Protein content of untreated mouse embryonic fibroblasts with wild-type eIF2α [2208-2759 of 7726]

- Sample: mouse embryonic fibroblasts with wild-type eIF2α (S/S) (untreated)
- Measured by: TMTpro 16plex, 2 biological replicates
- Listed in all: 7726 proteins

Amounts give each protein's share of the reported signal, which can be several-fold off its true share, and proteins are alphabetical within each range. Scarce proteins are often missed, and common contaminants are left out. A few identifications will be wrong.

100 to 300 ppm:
- Acadsb [Q9DBL1]
- Alad [P10518]
- Arid4b [A2CG63]
- Arpc4 [P59999]
- Aspscr1 [Q8VBT9]
- Atg16l1 [Q8C0J2]
- Atl2 [Q6PA06]
- Atp1b1 [P14094]
- Atp2c1 [Q80XR2]
- Atp5if1 [O35143]
- Atp5mg [Q9CPQ8]
- Atp6ap1 [Q9R1Q9]
- Basp1 [Q91XV3]
- Baz1a [O88379]
- Brd8 [Q8R3B7]
- Camk1 [Q91YS8]
- Ccdc93 [Q7TQK5]
- Celf1 [P28659]
- Cetn3 [O35648]
- Chchd3 [Q9CRB9]
- Chmp5 [Q9D7S9]
- Chp1 [P61022]
- Cnot3 [Q8K0V4]
- Cnpy3 [Q9DAU1]
- Cpt1a [P97742]
- Crot [Q9DC50]
- Csk [P41241]
- Csnk1a1 [Q8BK63]
- Ctps2 [P70303]
- Dag1 [Q62165]
- Ddx10 [Q80Y44]
- Ddx41 [Q91VN6]
- Ddx51 [Q6P9R1]
- Dicer1 [Q8R418]
- Dnaaf5 [B9EJR8]
- Dock1 [Q8BUR4]
- Dus3l [Q91XI1]
- Dynlt1 [P51807]
- Ehmt1 [Q5DW34]
- Eif3k [Q9DBZ5]
- Ephx1 [Q9D379]
- Ergic3 [Q9CQE7]
- Erlin1 [Q91X78]
- Esyt2 [Q3TZZ7]
- Exosc7 [Q9D0M0]
- Fads1 [Q920L1]
- Fau [P62862]
- Fkbp2 [P45878]
- Fmnl3 [Q6ZPF4]
- Fnbp1 [Q80TY0]
- Frg1 [P97376]
- Gas1 [Q01721]
- Gcat [O88986]
- Gcdh [Q60759]
- Gemin4 [Q3URX8]
- Gga1 [Q8R0H9]
- Glipr2 [Q9CYL5]
- Gmfb [Q9CQI3]
- Gnao1 [P18872]
- Gnb2 [P62880]
- Gnpat [P98192]
- Gpt2 [Q8BGT5]
- Gripap1 [Q8VD04]
- Gtf3c5 [Q8R2T8]
- Gtpbp1 [O08582]
- Hars2 [Q99KK9]
- Hccs [P53702]
- Helz2 [E9QAM5]
- Hm13 [Q9D8V0]
- Hspa13 [Q8BM72]
- Inpp1 [P49442]
- Jup [Q02257]
- Kdm2a [P59997]
- Kdm3b [Q6ZPY7]
- Kirrel1 [Q80W68]
- Klhl22 [Q99JN2]
- Lsm4 [Q9QXA5]
- Lztfl1 [Q9JHQ5]
- Macroh2a1 [Q9QZQ8]
- Macroh2a2 [Q8CCK0]
- Map1a [Q9QYR6]
- Mapk7 [Q9WVS8]
- Memo1 [Q91VH6]
- Mgat1 [P27808]
- Mia2 [H3BKH2]
- Minpp1 [Q9Z2L6]
- Mrps30 [Q9D0G0]
- Mta1 [Q8K4B0]
- Mtarc2 [Q922Q1]
- Mtmr6 [Q8VE11]
- Mtr [A6H5Y3]
- Mtx1 [P47802]
- Myo1d [Q5SYD0]
- Nacc1 [Q7TSZ8]
- Naxd [Q9CZ42]
- Ncapd3 [Q6ZQK0]
- Ncapg2 [Q6DFV1]
- Ndufs3 [Q9DCT2]
- Ndufs6 [P52503]
- Nelfb [Q8C4Y3]
- Nf1 [Q04690]
- Nipsnap2 [O55126]
- Nob1 [Q8BW10]
- Noc4l [Q8BHY2]
- Nol8 [Q3UHX0]
- Nqo2 [Q9JI75]
- Nt5c3b [Q3UFY7]
- Nubp2 [Q9R061]
- Nup35 [Q8R4R6]
- Nxn [P97346]
- Osgep [Q8BWU5]
- Pcnp [Q6P8I4]
- Pcyt1a [P49586]
- Pepd [Q11136]
- Pfdn6 [Q03958]
- Pfkl [P12382]
- Pgrmc2 [Q80UU9]
- Phf5a [P83870]
- Phkb [Q7TSH2]
- Pi4ka [E9Q3L2]
- Pigt [Q8BXQ2]
- Pik3c2a [Q61194]
- Pofut2 [Q8VHI3]
- Poglut2 [Q9JHP7]
- Pogz [Q8BZH4]
- Polr1e [Q8K202]
- Polr3a [B2RXC6]
- Ppan [Q91YU8]
- Ppil1 [Q9D0W5]
- Ppil2 [Q9D787]
- Ppm1b [Q5BKS2]
- Ppp1r18 [Q8BQ30]
- Ppp1r9b [Q6R891]
- Prkacb [P68181]
- Prkar2a [P12367]
- Prpsap2 [Q8R574]
- Purb [O35295]
- Q3TQI7 Splicing factor C9orf78 homolog
- QNG1 [G3X8U3]
- Qser1 [A0A338P6K9]
- Rab23 [P35288]
- Rabl6 [Q5U3K5]
- Rad18 [Q9QXK2]
- Ranbp9 [P69566]
- Rbbp9 [O88851]
- Rbm12 [Q8R4X3]
- Rbm5 [Q91YE7]
- Recql [Q9Z129]
- Rheb [Q921J2]
- Rhog [P84096]
- Rhot1 [Q8BG51]
- Rnps1 [Q99M28]
- Rpf2 [Q9JJ80]
- Rps26 [P62855]
- Rrp9 [Q91WM3]
- Sap18 [O55128]
- Sbf1 [Q6ZPE2]
- Scrn2 [Q8VCA8]
- Sf3b6 [P59708]
- Sfr1 [Q8BP27]
- Sh3bgrl3 [Q91VW3]
- Sh3d19 [Q91X43]
- Skt [A2AQ25]
- Slc12a2 [P55012]
- Slc12a7 [Q9WVL3]
- Slc25a10 [Q9QZD8]
- Slc25a11 [Q9CR62]
- Slmap [Q3URD3]
- Smc5 [Q8CG46]
- Smndc1 [Q8BGT7]
- Snap23 [O09044]
- Srcap [A0A087WNL7]
- Srrm1 [Q52KI8]
- Stam [P70297]
- Stim2 [P83093]
- Stmn1 [P54227]
- Stub1 [Q9WUD1]
- Stx12 [Q9ER00]
- Stxbp1 [O08599]
- Surf6 [P70279]
- Swap70 [Q6A028]
- Synrg [Q5SV85]
- Tbce [Q8CIV8]
- Tent4b [Q68ED3]
- Tfam [P40630]
- Tmem209 [Q8BRG8]
- Tmx1 [Q8VBT0]
- Tor1b [Q9ER41]
- Trappc8 [A0A286YCX6]
- Tubgcp2 [Q921G8]
- Uap1l1 [Q3TW96]
- Ube2c [Q9D1C1]
- Ubfd1 [Q78JW9]
- Ubr1 [O70481]
- Ubr7 [Q8BU04]
- Ufd1 [P70362]
- Unc45a [Q99KD5]
- Utp3 [Q9JI13]
- Vac14 [Q80WQ2]
- Virma [A2AIV2]
- Vps45 [P97390]
- Washc4 [Q3UMB9]
- Wdr4 [Q9EP82]
- Wdr46 [Q9Z0H1]
- Xpot [Q9CRT8]
- Znf207 [Q9JMD0]
- Znf622 [Q91VY9]
- Znfx1 [Q8R151]
- Znhit6 [Q3UFB2]
- Znrd2 [P56873]

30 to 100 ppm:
- Aaas [P58742]
- Aamp [Q8K2C1]
- Aarsd1 [Q3THG9]
- Aass [Q99K67]
- Abhd14b [E9QN99]
- Acap2 [Q6ZQK5]
- Acp1 [Q9D358]
- Adam9 [Q61072]
- Adar [Q99MU3]
- Alg2 [Q9DBE8]
- Anapc7 [Q9WVM3]
- Ap2s1 [P62743]
- Apool [Q78IK4]
- Arhgef12 [Q8R4H2]
- Arhgef40 [Q3UPH7]
- Arid2 [E9Q7E2]
- Arl3 [Q9WUL7]
- Arl6 [O88848]
- Armc6 [Q8BNU0]
- Arpin [Q9D0A3]
- Asap1 [Q9QWY8]
- Ascc2 [Q91WR3]
- Atad1 [Q9D5T0]
- Atg3 [Q9CPX6]
- Atp1b3 [P97370]
- Atp5f1d [Q9D3D9]
- Atp6v0a2 [P15920]
- Aven [Q9D9K3]
- Bax [Q07813]
- Bpnt2 [Q80V26]
- Brap [Q99MP8]
- Brd3 [Q8K2F0]
- Brk1 [Q91VR8]
- Bsg [P18572]
- Casp6 [O08738]
- Ccdc25 [Q78PG9]
- Ccdc6 [D3YZP9]
- Ccnb1 [P24860]
- Ccz1 [Q8C1Y8]
- Cd2bp2 [Q9CWK3]
- Cdc27 [A2A6Q5]
- Cdh3 [P10287]
- Cdk13 [Q69ZA1]
- Cers5 [Q9D6K9]
- Cetn2 [Q9R1K9]
- Cgnl1 [Q6AW69]
- Chd3 [B1AR17]
- Chtf18 [Q8BIW9]
- Clcc1 [Q99LI2]
- Clptm1 [Q8VBZ3]
- Cnot9 [Q9JKY0]
- Coa7 [Q921H9]
- Cog1 [Q9Z160]
- Commd3 [Q63829]
- Copg2 [Q9QXK3]
- Cops7a [Q9CZ04]
- Coq9 [Q8K1Z0]
- Cox15 [Q8BJ03]
- Cox17 [P56394]
- Cpsf3 [Q9QXK7]
- Ctsz [Q9WUU7]
- Cwc27 [Q3TKY6]
- Cyb5r1 [Q9DB73]
- Cyrib [Q921M7]
- D8Ertd738e [Q8R1F0]
- Dcaf13 [Q6PAC3]
- Dcp1a [Q91YD3]
- Dhps [Q3TXU5]
- Dhx16 [G3X8X0]
- Dhx33 [Q80VY9]
- Dnaja3 [Q99M87]
- Dnajc25 [A2ALW5]
- Dnm1 [P39053]
- Dpf2 [Q61103]
- Dph2 [Q9CR25]
- Echdc1 [Q9D9V3]
- Edf1 [Q9JMG1]
- Eed [Q921E6]
- Elmo2 [Q8BHL5]
- Elp3 [Q9CZX0]
- Emilin1 [Q99K41]
- Ep400 [Q8CHI8]
- Epb41 [P48193]
- Ero1a [Q8R180]
- Espl1 [P60330]
- Exoc7 [O35250]
- Exoc8 [Q6PGF7]
- Exosc8 [Q9D753]
- Ezh2 [Q61188]
- F3 [P20352]
- Fam162a [Q9D6U8]
- Fam91a1 [Q3UVG3]
- Farp2 [Q91VS8]
- Fbxo30 [Q8BJL1]
- Fnbp4 [Q6ZQ03]
- Fundc2 [Q9D6K8]
- Gabarapl2 [P60521]
- Galnt7 [Q80VA0]
- Gap43 [P06837]
- Gatad2a [Q8CHY6]
- Gatd3 [Q9D172]
- Gfus [P23591]
- Gna11 [P21278]
- Gng12 [Q9DAS9]
- Gnl3l [Q6PGG6]
- Gnpnat1 [Q9JK38]
- Gns [Q8BFR4]
- Gosr1 [O88630]
- Gpatch8 [A2A6A1]
- Gpkow [Q56A08]
- Gsta4 [P24472]
- Gstm2 [P15626]
- Hdgfl2 [Q3UMU9]
- Heatr6 [Q6P1G0]
- Helb [Q6NVF4]
- Herc4 [Q6PAV2]
- Hexim1 [Q8R409]
- Hjurp [Q6PG16]
- Hmgcl [P38060]
- Hmgn2 [Q5XK38]
- Hmgn5 [Q9JL35]
- Hspbap1 [Q8BK58]
- Htt [P42859]
- Ift81 [O35594]
- Il6st [Q00560]
- Impdh1 [P50096]
- Ints4 [Q8CIM8]
- Ivns1abp [Q920Q8]
- Jmjd1c [Q69ZK6]
- Jpt2 [Q6PGH2]
- Kdm5c [P41230]
- Kif3a [P28741]
- Kifbp [Q6ZPU9]
- Lactb2 [Q99KR3]
- Lamb2 [Q61292]
- Larp4b [Q6A0A2]
- Llph [Q9D945]
- Lsm14a [Q8K2F8]
- Lsm6 [P62313]
- Man1b1 [A2AJ15]
- Man2b1 [O09159]
- Map2 [P20357]
- Map2k4 [P47809]
- Med12 [A2AGH6]
- Med14 [A2ABV5]
- Med17 [Q8VCD5]
- Mfn1 [Q811U4]
- Mix23 [Q8R3Q6]
- mKIAA0687 [Q6ZQ68]
- Mmp2 [P33434]
- Mmut [P16332]
- Mob4 [Q6PEB6]
- Mocs3 [A2BDX3]
- Mphosph8 [Q3TYA6]
- Mrpl11 [Q9CQF0]
- Mrpl13 [Q9D1P0]
- Mrpl19 [Q9D338]
- Mrpl45 [Q9D0Q7]
- Mrps23 [Q8VE22]
- Mrps31 [Q61733]
- Msi2 [Q920Q6]
- Mxra8 [Q9DBV4]
- Myo6 [Q64331]
- Naglu [O88325]
- Nck1 [Q99M51]
- Ncln [Q8VCM8]
- Ncstn [P57716]
- Ndufa9 [Q9DC69]
- Ndufb5 [Q9CQH3]
- Ndufv2 [Q9D6J6]
- Nedd8 [P29595]
- Nelfe [P19426]
- Nemf [Q8CCP0]
- Nip7 [Q9CXK8]
- Nktr [P30415]
- Nosip [Q9D6T0]
- Nt5c [Q9JM14]
- Nt5c2 [Q3V1L4]
- Nt5dc1 [Q8C5P5]
- Nt5dc2 [A0A2I3BRL0]
- Nudt9 [Q8BVU5]
- Nup43 [P59235]
- Optn [Q8K3K8]
- Orc1 [Q9Z1N2]
- Ostf1 [Q62422]
- Otud4 [B2RRE7]
- Oxsr1 [Q6P9R2]
- Pcf11 [G3X9Z4]
- Pdxk [Q8K183]
- Pef1 [Q8BFY6]
- Pgp [Q8CHP8]
- Piezo1 [E2JF22]
- Pik3cb [Q8BTI9]
- Pik3r4 [Q8VD65]
- Pkn1 [P70268]
- Plau [P06869]
- Plbd2 [Q3TCN2]
- Plpbp [Q9Z2Y8]
- Plpp3 [Q99JY8]
- Pml [Q60953]
- Pmvk [Q9D1G2]
- Polb [Q8K409]
- Poldip2 [Q91VA6]
- Pole [Q9WVF7]
- Polr2e [Q80UW8]
- Polr2j [O08740]
- Ppig [A2AR02]
- Ppil3 [Q9D6L8]
- Ppme1 [Q8BVQ5]
- Ppp4c [P97470]
- Ppp4r1 [Q8K2V1]
- Ppp6r1 [Q7TSI3]
- Prim1 [P20664]
- Prkab1 [Q9R078]
- Psmg2 [Q9EST4]
- Ptbp3 [Q8BHD7]
- Ptgfrn [Q9WV91]
- Ptpn2 [Q06180]
- Pxn [Q8VI36]
- Q6PIU9 Uncharacterized protein FLJ45252 homolog
- Qsox2 [Q3TMX7]
- Rab10 [P61027]
- Rab21 [P35282]
- Rab34 [Q64008]
- Raf1 [Q99N57]
- Ralb [Q9JIW9]
- Rap1b [Q99JI6]
- Rb1cc1 [Q9ESK9]
- Rbm12b2 [Q66JV4]
- Rbms2 [Q8VC70]
- Rer1 [Q9CQU3]
- Rexo2 [Q9D8S4]
- Rida [P52760]
- Rigi [Q6Q899]
- Rnaseh2a [Q9CWY8]
- Rnf2 [Q9CQJ4]
- RO60 [O08848]
- Ror2 [Q9Z138]
- Rpa2 [Q62193]
- Rpia [P47968]
- Rps29 [P62274]
- Rps6ka1 [P18653]
- Rps6ka4 [Q9Z2B9]
- Rrp1 [P56183]
- Rrp8 [Q9DB85]
- Rtf2 [Q99K95]
- Sacs [Q9JLC8]
- Scoc [Q78YZ6]
- Scyl2 [Q8CFE4]
- Sdad1 [Q80UZ2]
- Sdf2 [Q9DCT5]
- Selenoh [Q3UQA7]
- Setd1a [E9PYH6]
- Sf3b4 [Q8QZY9]
- Sfxn3 [Q91V61]
- Sh3bp1 [P55194]
- Sh3glb2 [Q8R3V5]
- Sh3pxd2a [O89032]
- Shc1 [P98083]
- Slain2 [Q8CI08]
- Smap1 [Q91VZ6]
- Smarcb1 [Q9Z0H3]
- Smarcd1 [Q61466]
- Smarcd2 [Q99JR8]
- Smg6 [P61406]
- Sntb2 [Q61235]
- Snx27 [Q3UHD6]
- Sod3 [O09164]
- Spag7 [Q7TNE3]
- Spast [Q9QYY8]
- Spats2 [Q8K1N4]
- Spin1 [Q61142]
- Sqstm1 [Q64337]
- Srek1 [Q8BZX4]
- Srgap2 [Q91Z67]
- Srp19 [Q9D7A6]
- Ssr4 [Q62186]
- Stag1 [Q9D3E6]
- Stambpl1 [Q76N33]
- Stk38 [Q91VJ4]
- Stk4 [Q9JI11]
- Strbp [Q91WM1]
- Strip1 [Q8C079]
- Stxbp2 [Q64324]
- Stxbp3 [Q60770]
- Sumf2 [Q8BPG6]
- Sumo2 [P61957]
- Sun1 [Q9D666]
- Synj1 [Q8CHC4]
- Tanc1 [Q0VGY8]
- Tars2 [Q3UQ84]
- Tax1bp3 [Q9DBG9]
- Tbc1d10a [P58802]
- Tbk1 [Q9WUN2]
- Tbx15 [O70306]
- Tcf20 [Q9EPQ8]
- Tdrd3 [Q91W18]
- Tdrd7 [Q8K1H1]
- Thumpd3 [P97770]
- Tjap1 [Q9DCD5]
- Tk1 [P04184]
- Tma16 [Q9CR02]
- Tmem165 [P52875]
- Tollip [Q9QZ06]
- Tomm5 [B1AXP6]
- Tp53 [P02340]
- Tradd [Q3U0V2]
- Trappc11 [B2RXC1]
- Trim47 [Q8C0E3]
- Trim56 [A0A0R4J0Q6]
- Trip6 [Q9Z1Y4]
- Trmt10c [Q3UFY8]
- Trmt1l [A2RSY6]
- Trmt5 [Q9D0C4]
- Trpv4 [Q9EPK8]
- Ttc39b [Q8BYY4]
- Ttc4 [Q8R3H9]
- Ttk [P35761]
- Ube2h [P62257]
- Ubl5 [Q9EPV8]
- Ubl7 [Q91W67]
- Ufsp2 [Q99K23]
- Urod [P70697]
- Usp34 [Q6ZQ93]
- Vps13a [Q5H8C4]
- Vps18 [Q8R307]
- Vps26b [Q8C0E2]
- Vps50 [Q8CI71]
- Vps53 [Q8CCB4]
- Wasl [Q91YD9]
- Wdr26 [Q8C6G8]
- Wdr48 [Q8BH57]
- Wdr77 [Q99J09]
- Wipi2 [Q80W47]
- Wrnip1 [Q91XU0]
- Zc3h14 [Q8BJ05]
- Zcchc8 [Q9CYA6]
- Zmym1 [Q3TJB1]
- Znf281 [Q99LI5]
- Znf830 [Q8R1N0]
- Zpr1 [Q62384]
- Zswim8 [Q3UHH1]